**Glycine max LOC100500164 (Large ribosomal subunit protein uL15/eL18 domain-containing protein) [C6T0R5]**

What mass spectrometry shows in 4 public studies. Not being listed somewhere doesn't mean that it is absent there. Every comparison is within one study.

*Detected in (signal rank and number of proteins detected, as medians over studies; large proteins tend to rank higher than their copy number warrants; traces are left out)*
  radicle  #130 of 3100 (1 study)
  alternative protein food  #200 of 4300 (1 study)
  seed  #250 of 3500 (1 study)
  root  #1700 of 5500 (1 study)